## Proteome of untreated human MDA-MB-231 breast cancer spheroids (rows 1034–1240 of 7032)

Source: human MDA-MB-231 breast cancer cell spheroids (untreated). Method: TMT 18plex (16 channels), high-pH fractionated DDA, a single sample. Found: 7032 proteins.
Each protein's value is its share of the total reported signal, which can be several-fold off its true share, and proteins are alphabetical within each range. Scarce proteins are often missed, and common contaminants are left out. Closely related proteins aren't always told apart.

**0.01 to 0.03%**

- ABCF2
- ABCF3
- ACAD9
- ACSL4
- AIMP1
- AKR1A1
- ALCAM
- ALYREF
- AMPD2
- ANKFY1
- ANLN
- APEH
- AQR
- ARF5
- ARGLU1
- ARHGEF2
- ASNS
- ATOX1
- ATP13A1
- ATP5IF1
- CARS1
- CASK
- CBX5
- CDC42BPA
- CDC5L
- CHMP2A
- CHORDC1
- CLIC4
- CLINT1
- CLIP1
- CNDP2
- COMT
- COPG2
- COPS2
- CPSF7
- CRTAP
- CRYBG1
- CSRP1
- CTPS1
- CTR9
- CYB5R1
- CYP1B1
- DAB2IP
- DARS2
- DBT
- DCTN3
- DDX18
- DDX27
- DHX16
- DHX29
- ECH1
- EDC4
- EDIL3
- EEF1E1
- EGFR
- EHD4
- EIF2A
- EIF2B1
- EIF3G
- EIF3H
- ELMO2
- EPHA2
- ERLIN1
- ERLIN2
- ETF1
- EVPL
- EXOC1
- EXOC4
- EXOSC10
- FAM120A
- FAM50A
- FERMT2
- FKBP5
- FKBP9
- FTSJ3
- FUCA1
- FUCA2
- G3BP1
- GEMIN5
- GFPT1
- GGT1
- GMDS
- GMFB
- GNA13
- GNAS
- GRIPAP1
- GSTM2
- H1-2
- HEATR1
- HECTD1
- HEXA
- HEXIM1
- HIBCH
- HLA-DRA
- HTATIP2
- ICAM1
- IGF2BP3
- INPPL1
- JUP
- LAMB2
- LAMP2
- LBR
- LPCAT1
- LSM6
- MAP2K1
- MAP2K2
- MAPKAPK2
- MLEC
- MSH2
- MSH6
- MTOR
- MYO9B
- NCAPG
- NDRG1
- NDUFA10
- NDUFV1
- NOP2
- NRP1
- NUB1
- NUCKS1
- NUP153
- NUP214
- OAT
- OGA
- OTUB1
- P3H1
- PALM2AKAP2
- PARVA
- PCMT1
- PCNP
- PDCD5
- PEBP1
- PFDN6
- PITPNB
- PLAA
- PLCB3
- PLCG1
- PLD3
- PODXL
- PPCS
- PPP1CA
- PPP1CC
- PPP6R3
- PRPF3
- PSIP1
- PSMA6
- PSMB6
- PTPA
- PTPN12
- PYCR2
- RAB11FIP5
- RAB5C
- RABEP1
- RAC1
- RBM10
- RCC2
- RIPK1
- RMDN1
- RP2
- RPL18A
- RPL35
- RPS15
- RRP12
- SAMHD1
- SARNP
- SCRIB
- SDF4
- SEC13
- SEC22B
- SEC23A
- SF3A3
- SGPL1
- SH3GL1
- SLC16A3
- SLTM
- SMARCC1
- SNW1
- ST13
- STK10
- STK24
- STXBP2
- SUPT5H
- SYMPK
- SYNM
- TBCB
- THOC2
- TM9SF4
- TMED4
- TMED7
- TOMM34
- TOR1AIP1
- TPM1
- TPP1
- TRIP10
- TSG101
- TTC1
- UAP1L1
- UBE2L3
- UFL1
- UQCRQ
- USP15
- USP24
- VPS29
- VPS4B
- WNK1
- ZC3H15
- ZMPSTE24